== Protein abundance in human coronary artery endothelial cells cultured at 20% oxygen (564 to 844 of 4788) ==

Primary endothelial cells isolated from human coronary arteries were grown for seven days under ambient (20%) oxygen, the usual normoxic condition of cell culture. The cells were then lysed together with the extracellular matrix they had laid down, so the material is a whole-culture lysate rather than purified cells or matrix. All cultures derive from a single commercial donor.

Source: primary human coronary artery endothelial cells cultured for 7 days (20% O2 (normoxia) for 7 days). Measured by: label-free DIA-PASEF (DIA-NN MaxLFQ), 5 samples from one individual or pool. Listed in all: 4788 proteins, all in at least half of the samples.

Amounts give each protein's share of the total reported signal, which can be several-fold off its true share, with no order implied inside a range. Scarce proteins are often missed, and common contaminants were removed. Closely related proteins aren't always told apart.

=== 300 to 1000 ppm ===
ACTR1B/ACTR1A; AP2B1; ATP5ME; ATP5PB; BZW1; COPB1; CTSC; DLST; FERMT2; FUS; IKBIP; MMRN1; NARS1; PAICS; PRKAR1A; PRKDC.
PROCR; RAB5C; RBBP4; RHOA; SEC24D; SEPTIN2; SEPTIN7; SRSF7; SUGT1; TMX3.

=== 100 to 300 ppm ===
AARS1; ABCE1; ACAA2; ACADVL; ACOT7; ACOT9; ACTR1A; ADH5; ADK; ADRM1; AK3; AKR1C3; ALDH1A1; ALYREF; ANXA11; ANXA4; AP2A2; ARPC1A; ATP2B4; ATP5F1D; ATP5F1E/ATP5F1EP2; ATP5MJ; BLMH; BOLA2; CAND1.
CAPRIN1; CAPZA2; CAST; CBR1; CD151; CD99; CDH5; CDV3; CLTA; CNDP2; CNPY2; COL4A2; COMT; COPB2; CORO1C; COX6C; CPNE1; CPPED1; CSNK2B; CTNNA2/CTNNA1; CUL4A/CUL4B; DAD1; DARS1; DBI; DCTN2.
DDB1; DDX17; DDX19A/DDX19B; DECR1; DLD; DNAJA2; DNAJB4; DYNC1I2; DYNLRB1; EDF1; EHD1; EHD4; EIF1AY/EIF1AX; EIF2S1; EIF3B; EIF3E; EIF3H; EIF3I; EIF4B; EIF4E; EIF4G1; EIF4G2; EIF4G3; EIF4H; EIF5.
EIF5B; ELAVL1; ELOB; ELOVL1; ESD; ESYT1; ETF1; ETFA; ETFB; F11R; FH; FHL2; FKBP2; FKBP3; FUBP1; G3BP2; GARS1; GBE1; GCN1; GIMAP4; GLG1; GLRX3; GOSR2; GRHPR; GRPEL1.
GSR; GSTM3; HARS1; HDGF; HMGB3; HNRNPA0; HNRNPF; HNRNPH3; HP1BP3; IARS1; IDH1; IDH2; IGF2BP3; ILK; IMMT; IMPDH2; IPO5; ITGAV; KARS1; KHDRBS1; KHSRP; LAP3; LIMA1; LMAN2; LMNB2.
LRRK1; LTA4H; LYPLA1; LYPLA2; MACF1; MACROH2A1; MAOA; MAP1LC3A; MAPK1; MAPRE1; MARCKSL1; MARS1; MGST1; MMRN2; MTCH1; MTHFD1; MYADM; MYOF; NAGK; NANS; NAPA; NDUFA13; NEDD8; NIBAN2; NOP56.
NPEPPS; NUCB1; NUP93; OAT; OLA1; OTUB1; PAPSS2; PDLIM4; PDLIM7; PEPD; PFDN2; PFDN6; PGM3; PHPT1; PIR; PITRM1; PLD3; PLOD1; POLD1; PPP1CC/PPP1CA/PPP1CB; PPT1; PRKACA/PRKACB; PRMT5; PRPF19; PSMA3.
PSMB6; PSMC1; PSMC2; PSMC3; PSMC4; PSMC6; PSMD1; PSMD3; PSME2; PSMF1; PTGR1; PTK2; PUF60; RAB14; RAB1A; RAB2A/RAB2B; RAB6A; RAC3/RAC1; RALA; RALY; RANBP1; RANBP6; RANGAP1; RARS1; RBM14.
RBMX/RBMXL1; RBX1; RNPEP; RNPS1; RO60; RPL36AL; RPL37A; RSL1D1; RSU1; RTCB; S100A13; SAP18; SEC24C; SEC61A1; SEC61G; SERBP1; SF3B2; SFXN3; SH3BGRL; SH3GL1; SKP1; SNRNP70; SNRPG; SNU13; SNX3.
SPTAN1; SRRM2; SSBP1; SSR4; STAB1; STAT1; STRAP; STT3A; SUB1; SUCLG1; TARDBP; TARS1; TBCA; TIMM13; TJP2; TMED2; TRA2B; TSPO; UBE2D3/UBE2D2; UBE2L3; UGP2; UQCRC1; USP5; VPS29; VPS35.
VTA1; WARS1; XPO1; YBX3; ZNF185.